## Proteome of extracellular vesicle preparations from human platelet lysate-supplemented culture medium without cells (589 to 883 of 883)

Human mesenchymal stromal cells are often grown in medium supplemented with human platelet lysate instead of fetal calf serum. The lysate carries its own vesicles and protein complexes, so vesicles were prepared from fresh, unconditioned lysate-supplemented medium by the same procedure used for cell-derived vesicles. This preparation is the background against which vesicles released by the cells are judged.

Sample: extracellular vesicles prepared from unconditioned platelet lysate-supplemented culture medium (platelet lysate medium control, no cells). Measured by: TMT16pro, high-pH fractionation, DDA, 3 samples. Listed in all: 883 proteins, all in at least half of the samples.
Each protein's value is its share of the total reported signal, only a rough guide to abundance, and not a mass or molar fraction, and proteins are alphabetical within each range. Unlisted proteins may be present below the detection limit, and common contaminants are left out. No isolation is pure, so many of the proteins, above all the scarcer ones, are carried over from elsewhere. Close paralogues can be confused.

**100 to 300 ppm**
- ADD3 – Gamma-adducin
- AFM – Afamin | known location: secreted
- ALDH16A1 – Aldehyde dehydrogenase family 16 member A1
- ALDH9A1 – 4-trimethylaminobutyraldehyde dehydrogenase | known location: cytoplasm and cytosol
- ANGPTL3 – Angiopoietin-related protein 3 | known location: secreted and cell projection
- ARHGDIA – Rho GDP-dissociation inhibitor 1
- BLVRA – Biliverdin reductase A | known location: cytoplasm and cytosol
- BZW1 – eIF5-mimic protein 2
- C1RL – Complement C1r subcomponent-like protein | known location: secreted
- CAMP – Cathelicidin antimicrobial peptide
- CAPZA1 – F-actin-capping protein subunit alpha-1 | known location: cytoplasm and cytoskeleton
- CAPZA2 – F-actin-capping protein subunit alpha-2
- CASP3 – Caspase-3 | known location: cytoplasm
- CD59 – CD59 glycoprotein
- CDC42BPB – Serine/threonine-protein kinase MRCK beta | known location: cytoplasm and cell membrane
- CFHR3 – Complement factor H-related protein 3 | known location: secreted
- CLIC4 – Chloride intracellular channel protein 4 | known location: cytoplasm and cytoskeleton
- CLINT1 – Clathrin interactor 1 | known location: cytoplasm and perinuclear region
- COASY – Bifunctional coenzyme A synthase | known location: cytoplasm and mitochondrion
- COL12A1 – Collagen alpha-1(XII) chain
- COPS7A – COP9 signalosome complex subunit 7a
- CRKL – Crk-like protein
- CTSA – Lysosomal protective protein | known location: lysosome
- CUL5 – Cullin-5 | known location: nucleus
- CYB5R3 – NADH-cytochrome b5 reductase 3 | known location: endoplasmic reticulum and mitochondrion
- DDX6 – Probable ATP-dependent RNA helicase DDX6 | known location: cytoplasm and p-body
- DENND3 – DENN domain-containing protein 3 | known location: cytoplasm
- DOCK5 – Dedicator of cytokinesis protein 5
- E7EVH7 – Kinesin light chain
- EML2 – Echinoderm microtubule-associated protein-like 2
- ERBIN – Protein LAP2
- EXOC1 – Exocyst complex component 1 | known location: midbody and midbody ring
- EXT1 – Exostosin-1 | known location: Golgi and endoplasmic reticulum
- FLOT1 – Flotillin-1
- FTH1 – Ferritin heavy chain | known location: cytoplasm and lysosome
- FTL – Ferritin light chain | known location: cytoplasmic vesicle and autophagosome
- GDI2 – Rab GDP dissociation inhibitor beta | known location: cytoplasm and membrane
- GMFG – Glia maturation factor gamma
- GMPR – GMP reductase 1
- GRK2 – Beta-adrenergic receptor kinase 1 | known location: cytoplasm and cell membrane
- GSTM2 – Glutathione S-transferase Mu 2
- GUCY1B3 – Guanylate cyclase soluble subunit beta-1
- hCG_2043426 – HCG2043426, isoform CRA_b
- HDAC6 – Protein deacetylase HDAC6 | known location: cytoplasm and cytoskeleton
- HECTD3 – E3 ubiquitin-protein ligase HECTD3 | known location: cytoplasm and perinuclear region
- HPCAL1 – Hippocalcin-like protein 1 | known location: membrane
- HTATIP2 – Oxidoreductase HTATIP2
- IGFBP5 – Insulin-like growth factor-binding protein 5 | known location: secreted and cytoplasm
- INHBC – Inhibin beta C chain | known location: secreted
- ISOC1 – Isochorismatase domain-containing protein 1
- ITGA5 – Integrin alpha-5 | known location: cell membrane and cell junction
- KRAS – GTPase KRas | known location: cell membrane and endomembrane system
- LAMB1 – Laminin subunit beta-1
- LRRC57 – Leucine-rich repeat-containing protein 57
- LYPLA1 – Acyl-protein thioesterase 1
- MAN2A1 – Alpha-mannosidase 2 | known location: Golgi
- MAPK14 – Mitogen-activated protein kinase 14 | known location: cytoplasm and nucleus
- MEMO1 – Protein MEMO1
- MOB3C – MOB kinase activator 3C
- NAPA – Alpha-soluble NSF attachment protein
- NID2 – Nidogen-2 | known location: secreted and extracellular space
- NPEPPS – Puromycin-sensitive aminopeptidase
- NPLOC4 – Nuclear protein localization protein 4 homolog | known location: cytoplasm and cytosol
- NSF – Vesicle-fusing ATPase
- NT5E – 5'-nucleotidase | known location: cell membrane
- OLFM1 – Noelin
- OTUB1 – Ubiquitin thioesterase OTUB1
- PDIA4 – Protein disulfide-isomerase A4 | known location: endoplasmic reticulum and melanosome
- PDIA5 – Protein disulfide-isomerase A5 | known location: endoplasmic reticulum
- PEDS1-UBE2V1 – HCG2044781
- PITPNM2 – Membrane-associated phosphatidylinositol transfer protein 2 | known location: endomembrane system
- PPM1A – Protein phosphatase 1A | known location: nucleus and cytoplasm
- PRKCQ – Protein kinase C
- PSMB5 – Proteasome subunit beta type-5 | known location: cytoplasm and nucleus
- PSMC3 – 26S protease regulatory subunit 6A
- PSMD6 – 26S proteasome non-ATPase regulatory subunit 6
- PTK2 – Focal adhesion kinase 1
- PTPRF – Receptor-type tyrosine-protein phosphatase F | known location: membrane
- RAB4A – Ras-related protein Rab-4A | known location: membrane and cytoplasm
- RPSA – 40S ribosomal protein SA
- SBDS – Ribosome maturation protein SBDS
- SDCBP – Syndecan binding protein (Syntenin), isoform CRA_a
- SEC31A – Protein transport protein Sec31A
- SEPT9 – Septin-9
- SNX6 – Sorting nexin 6, isoform CRA_b
- SORD – Sorbitol dehydrogenase
- STAT5A – Signal transducer and activator of transcription
- STIP1 – Stress-induced-phosphoprotein 1 | known location: cytoplasm and nucleus
- STK38 – Serine/threonine-protein kinase 38 | known location: nucleus and cytoplasm
- STX4 – Syntaxin-4 | known location: cell membrane and cell projection
- TKFC – Triokinase/FMN cyclase
- TNIK – TRAF2 and NCK-interacting protein kinase | known location: nucleus and cytoplasm
- TSKU – Tsukushi | known location: secreted
- TSPAN15 – Tetraspanin-15
- TTLL12 – Tubulin--tyrosine ligase-like protein 12 | known location: cytoplasm and midbody
- UBE2L3 – Ubiquitin-conjugating enzyme E2 L3 | known location: nucleus and cytoplasm
- UBR4 – E3 ubiquitin-protein ligase UBR4 | known location: cytoplasm and cytoskeleton
- VAMP3 – Vesicle-associated membrane protein 3 | known location: early endosome membrane and recycling endosome membrane
- VAMP8 – Vesicle-associated membrane protein 8
- VPS35 – Vacuolar protein sorting-associated protein 35 | known location: cytoplasm and membrane
- VPS52 – Vacuolar protein sorting-associated protein 52 homolog | known location: Golgi and endosome membrane
- ZZEF1 – Zinc finger ZZ-type and EF-hand domain-containing protein 1

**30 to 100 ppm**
- ADAMTS13 – A disintegrin and metalloproteinase with thrombospondin motifs 13 | known location: secreted
- AGL – Glycogen debranching enzyme | known location: cytoplasm
- AKT1 – RAC-alpha serine/threonine-protein kinase | known location: cytoplasm and nucleus
- ANXA6 – Annexin A6 | known location: cytoplasm and melanosome
- APP – Amyloid beta A4 protein
- ARAP1 – Arf-GAP with Rho-GAP domain, ANK repeat and PH domain-containing protein 1
- ARF6 – ADP-ribosylation factor 6 | known location: cytoplasm and cytosol
- ARHGEF2 – Rho guanine nucleotide exchange factor 2 | known location: cytoplasm and cytoskeleton
- ARHGEF7 – Rho guanine nucleotide exchange factor 7
- ATRN – Attractin | known location: cell membrane and secreted
- BASP1 – Brain acid soluble protein 1 | known location: cell membrane and cell projection
- BLMH – Bleomycin hydrolase | known location: cytoplasm and cytoplasmic granule
- BLVRB – Flavin reductase (NADPH) | known location: cytoplasm
- BMP1 – Bone morphogenetic protein 1 | known location: Golgi and secreted
- C1QTNF3-AMACR – Protein C1QTNF3-AMACR
- C2 – Complement C2
- C2orf88 – Small membrane A-kinase anchor protein | known location: cell membrane
- CAD – CAD protein
- CARS – Cysteine--tRNA ligase, cytoplasmic
- CD46 – Membrane cofactor protein | known location: cytoplasmic vesicle and secretory vesicle
- CD84 – SLAM family member 5 | known location: cell membrane
- CD99 – CD99 antigen | known location: membrane
- CDC37 – Hsp90 co-chaperone Cdc37 | known location: cytoplasm
- CHMP6 – Charged multivesicular body protein 6
- CNDP1 – Beta-Ala-His dipeptidase
- CNDP2 – Cytosolic non-specific dipeptidase | known location: cytoplasm
- COL4A2 – Collagen alpha-2(IV) chain | known location: secreted and extracellular space
- COPG1 – Coatomer subunit gamma-1 | known location: cytoplasm and Golgi
- COPG2 – Coatomer subunit gamma-2 | known location: cytoplasm and cytosol
- COPS6 – COP9 signalosome complex subunit 6
- COPZ1 – Coatomer subunit zeta-1
- CS – Citrate synthase
- CSNK2A2 – Casein kinase II subunit alpha'
- CTDSPL – CTD small phosphatase-like protein | known location: nucleus
- CTPS2 – CTP synthase 2
- CTSG – Cathepsin G | known location: cell membrane and cytoplasmic granule
- DCTN1 – Dynactin subunit 1
- DNAJB11 – DnaJ homolog subfamily B member 11 | known location: endoplasmic reticulum
- DOCK10 – Dedicator of cytokinesis protein 10 | known location: nucleus and cytoplasm
- DOCK8 – Dedicator of cytokinesis protein 8 | known location: cytoplasm and cell membrane
- DPYSL2 – Dihydropyrimidinase-related protein 2 | known location: cytoplasm and cytosol
- ECPAS – Proteasome-associated protein ECM29 homolog
- EIF2S1 – Eukaryotic translation initiation factor 2 subunit 1
- EIF3A – Eukaryotic translation initiation factor 3 subunit A | known location: cytoplasm
- EIF4G1 – Eukaryotic translation initiation factor 4 gamma 1
- ELMO1 – Engulfment and cell motility protein 1 | known location: cytoplasm and cell membrane
- EPB41 – Protein 4.1 | known location: cytoplasm and cytoskeleton
- ERP44 – Endoplasmic reticulum resident protein 44 | known location: endoplasmic reticulum
- ESYT2 – Extended synaptotagmin-2
- EXOC3 – Exocyst complex component 3
- EXOC4 – Exocyst complex component 4 | known location: midbody and midbody ring
- EXOC5 – Exocyst complex component 5
- FER – Tyrosine-protein kinase Fer | known location: cytoplasm and cytoskeleton
- GAK – Cyclin-G-associated kinase | known location: cytoplasm and perinuclear region
- GAPVD1 – GTPase-activating protein and VPS9 domain-containing protein 1
- GBE1 – 1,4-alpha-glucan-branching enzyme
- GIT1 – ARF GTPase-activating protein GIT1
- GPS1 – COP9 signalosome complex subunit 1
- GPT – Alanine aminotransferase 1 | known location: cytoplasm
- GRB2 – Growth factor receptor-bound protein 2 | known location: nucleus and cytoplasm
- GRK6 – Protein-serine/threonine kinase
- H3-3A – Histone H3
- H4C1 – Histone H4 | known location: nucleus and chromosome
- HARS1 – Histidine--tRNA ligase, cytoplasmic | known location: cytoplasm
- HTT – Huntingtin | known location: cytoplasm and nucleus
- IDH2 – Isocitrate dehydrogenase [NADP], mitochondrial | known location: mitochondrion
- IGSF8 – Immunoglobulin superfamily member 8
- IMPDH2 – Inosine-5'-monophosphate dehydrogenase 2
- ITGAV – Integrin alpha-V | known location: cell membrane and cell junction
- JUP – Junction plakoglobin | known location: cell junction and adherens junction
- KARS1 – Lysine--tRNA ligase | known location: cytoplasm and cytosol
- LGALS1 – Galectin-1 | known location: secreted and extracellular space
- LPL – Lipoprotein lipase | known location: cell membrane and secreted
- LRG1 – Leucine-rich alpha-2-glycoprotein | known location: secreted
- LY6G6F – Lymphocyte antigen 6 complex locus protein G6f | known location: cell membrane
- MAP2K3 – Dual-specificity mitogen-activated protein kinase kinase 3
- MAP3K5 – Mitogen-activated protein kinase kinase kinase 5 | known location: cytoplasm and endoplasmic reticulum
- MARS1 – Methionine--tRNA ligase, cytoplasmic | known location: cytoplasm and cytosol
- MBP – Myelin basic protein
- MDH1 – Malate dehydrogenase, cytoplasmic
- MGLL – Monoglyceride lipase
- MPO – Myeloperoxidase
- NAA15 – N-alpha-acetyltransferase 15, NatA auxiliary subunit
- NACA – Nascent polypeptide-associated complex subunit alpha, muscle-specific form | known location: cytoplasm and nucleus
- NADSYN1 – Glutamine-dependent NAD(+) synthetase
- NAGK – N-acetyl-D-glucosamine kinase
- NAPRT – Nicotinate phosphoribosyltransferase
- NCK2 – Cytoplasmic protein NCK2 | known location: cytoplasm and endoplasmic reticulum
- NCKIPSD – NCK-interacting protein with SH3 domain
- NEDD4 – E3 ubiquitin-protein ligase NEDD4 | known location: cytoplasm and nucleus
- NRP2 – Neuropilin-2 | known location: membrane and secreted
- OSBP – Oxysterol-binding protein 1 | known location: cytoplasm and cytosol
- OXSR1 – Serine/threonine-protein kinase OSR1 | known location: cytoplasm
- PCSK6 – Proprotein convertase subtilisin/kexin type 6
- PCSK9 – Proprotein convertase subtilisin/kexin type 9 | known location: cytoplasm and secreted
- PFKM – ATP-dependent 6-phosphofructokinase, muscle type | known location: cytoplasm
- PICALM – Phosphatidylinositol-binding clathrin assembly protein | known location: cell membrane and membrane
- PIP5K1C – Phosphatidylinositol 4-phosphate 5-kinase type-1 gamma | known location: cell membrane and endomembrane system
- PKP1 – Plakophilin-1
- PPM1F – Protein phosphatase 1F
- PPP1CC – Serine/threonine-protein phosphatase
- PROZ – Vitamin K-dependent protein Z | known location: secreted
- PRPSAP2 – Phosphoribosyl pyrophosphate synthase-associated protein 2
- PSMC1 – 26S proteasome regulatory subunit 4 | known location: cytoplasm and nucleus
- PSMC6 – 26S protease regulatory subunit 10B
- PSMD14 – 26S proteasome non-ATPase regulatory subunit 14
- PSME1 – Proteasome activator complex subunit 1
- PTGS1 – Prostaglandin G/H synthase 1
- PTK2B – Protein-tyrosine kinase 2-beta | known location: cytoplasm and perinuclear region
- PTPN7 – Tyrosine-protein phosphatase non-receptor type 7
- PTPRA – Receptor-type tyrosine-protein phosphatase alpha | known location: cell membrane and cell junction
- PTPRS – Receptor-type tyrosine-protein phosphatase S
- RAB33B – Ras-related protein Rab-33B | known location: Golgi and preautophagosomal structure membrane
- RAB3GAP2 – Rab3 GTPase-activating protein non-catalytic subunit | known location: cytoplasm and endoplasmic reticulum
- RAB5B – Ras-related protein Rab-5B | known location: cell membrane and early endosome membrane
- RABGGTA – Geranylgeranyl transferase type-2 subunit alpha
- RACK1 – Receptor of-activated protein C kinase 1
- RAP1GDS1 – Rap1 GTPase-GDP dissociation stimulator 1 | known location: cytoplasm and cytosol
- RAPGEF2 – Rap guanine nucleotide exchange factor 2 | known location: cytoplasm and perinuclear region
- RARS1 – Arginine--tRNA ligase, cytoplasmic | known location: cytoplasm and cytosol
- RELA – Transcription factor p65
- RELN – Reelin
- RENBP – N-acylglucosamine 2-epimerase
- RHBDF2 – Inactive rhomboid protein 2 | known location: endoplasmic reticulum and cell membrane
- RNF213 – E3 ubiquitin-protein ligase RNF213
- SCFD1 – Sec1 family domain-containing protein 1 | known location: cytoplasm and endoplasmic reticulum
- SEMA3C – Semaphorin-3C | known location: secreted
- SERPINE1 – Plasminogen activator inhibitor 1 | known location: secreted
- SIRT2 – NAD-dependent protein deacetylase sirtuin-2
- SKIC3 – Superkiller complex protein 3 | known location: cytoplasm and nucleus
- SLC43A3 – Solute carrier family 43 member 3
- SLC6A4 – Sodium-dependent serotonin transporter | known location: cell membrane and endomembrane system
- SNED1 – Sushi, nidogen and EGF-like domain-containing protein 1 | known location: secreted and extracellular space
- SNX17 – Sorting nexin-17 | known location: cytoplasm and early endosome
- SSC5D – Soluble scavenger receptor cysteine-rich domain-containing protein SSC5D
- STAT1 – Signal transducer and activator of transcription
- SYNCRIP – Heterogeneous nuclear ribonucleoprotein Q
- TEC – Tyrosine-protein kinase Tec | known location: cytoplasm and cell membrane
- THBS4 – Thrombospondin-4
- TMED8 – Protein TMED8
- TREML1 – Trem-like transcript 1 protein | known location: cell membrane and cytoplasm
- TSN – Translin
- TUBA1B – Tubulin alpha-1B chain | known location: cytoplasm and cytoskeleton
- TUBG1 – Tubulin gamma-1 chain | known location: cytoplasm and cytoskeleton
- TWF2 – Twinfilin-2
- UBE3C – Ubiquitin-protein ligase E3C
- UFL1 – E3 UFM1-protein ligase 1 | known location: endoplasmic reticulum and cytoplasm
- UMPS – Uridine 5'-monophosphate synthase
- USO1 – General vesicular transport factor p115 | known location: cytoplasm and cytosol
- USP47 – Ubiquitin carboxyl-terminal hydrolase 47 | known location: cytoplasm
- VIPAS39 – Spermatogenesis-defective protein 39 homolog
- VPS13C – Intermembrane lipid transfer protein VPS13C | known location: mitochondrion and lipid droplet
- VPS33B – Vacuolar protein sorting-associated protein 33B
- VPS45 – Vacuolar protein sorting-associated protein 45 | known location: Golgi and endosome membrane
- WASF1 – Actin-binding protein WASF1 | known location: cytoplasm and cytoskeleton
- WASF3 – Actin-binding protein WASF3 | known location: cytoplasm and cytoskeleton
- ZC3HAV1L – Zinc finger CCCH-type antiviral protein 1-like

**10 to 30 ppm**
- ACAT2 – Acetyl-CoA acetyltransferase, cytosolic | known location: cytoplasm and cytosol
- ANGPTL8 – Angiopoietin-like protein 8 | known location: secreted
- ASNA1
- ATP2A3 – Sarcoplasmic/endoplasmic reticulum calcium ATPase 3 | known location: nucleus and endoplasmic reticulum
- CAMK1 – Calcium/calmodulin-dependent protein kinase type 1
- CDK2 – Cyclin-dependent kinase 2
- CKM – Creatine kinase M-type | known location: cytoplasm
- CUL2 – Cullin-2
- DCTN2 – Dynactin subunit 2 | known location: cytoplasm and cytoskeleton
- DNAJB1 – DnaJ homolog subfamily B member 1 | known location: cytoplasm and nucleus
- EIF2B1 – Translation initiation factor eIF2B subunit alpha | known location: cytoplasm and cytosol
- ENDOD1 – Endonuclease domain-containing 1 protein | known location: secreted
- EXT2 – Exostosin-2 | known location: Golgi and endoplasmic reticulum
- FARSB – Phenylalanine--tRNA ligase beta subunit | known location: cytoplasm
- GFPT1 – Glutamine--fructose-6-phosphate aminotransferase [isomerizing] 1
- HLA-C – HLA class I histocompatibility antigen, C alpha chain | known location: cell membrane and endoplasmic reticulum
- HSPA6 – Heat shock 70 kDa protein 6
- HSPH1 – Heat shock protein 105 kDa | known location: cytoplasm
- INPPL1 – Phosphatidylinositol 3,4,5-trisphosphate 5-phosphatase 2
- LAMA2 – Laminin subunit alpha-2
- LMNA – Prelamin-A/C
- MYO5A – Unconventional myosin-Va
- PKHD1L1 – Fibrocystin-L | known location: membrane and cell projection
- PYGM – Glycogen phosphorylase, muscle form
- RAB18 – Ras-related protein Rab-18
- RAB22A – Ras-related protein Rab-22A | known location: endosome membrane and cell membrane
- RAB2A – Ras-related protein Rab-2A | known location: endoplasmic reticulum and melanosome
- SLC1A5 – Neutral amino acid transporter B(0) | known location: cell membrane and melanosome
- SOD3 – Extracellular superoxide dismutase [Cu-Zn] | known location: secreted and extracellular space
- STAT3 – Signal transducer and activator of transcription
- TBK1 – Serine/threonine-protein kinase TBK1 | known location: cytoplasm
- TRIM25 – E3 ubiquitin/ISG15 ligase TRIM25 | known location: cytoplasm and stress granule
- USP5 – Ubiquitin carboxyl-terminal hydrolase 5 | known location: cytoplasm and stress granule
- ZC3HAV1 – Zinc finger CCCH-type antiviral protein 1

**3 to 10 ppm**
- MYO18A – Unconventional myosin-XVIIIa

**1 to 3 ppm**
- RPS3A – 40S ribosomal protein S3a